== CG7182, isoform A (CG7182), Drosophila melanogaster ==

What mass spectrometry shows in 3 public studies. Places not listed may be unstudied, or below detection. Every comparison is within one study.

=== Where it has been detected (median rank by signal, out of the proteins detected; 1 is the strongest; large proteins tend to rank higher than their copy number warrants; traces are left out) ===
S2R+ cells: no. 2000 of 4200 (1 study)
whole body: no. 1700 of 3100 (1 study)

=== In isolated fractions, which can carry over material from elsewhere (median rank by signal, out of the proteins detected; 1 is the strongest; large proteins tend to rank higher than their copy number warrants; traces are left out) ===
embryo, nucleus: no. 730 of 3600 (1 study)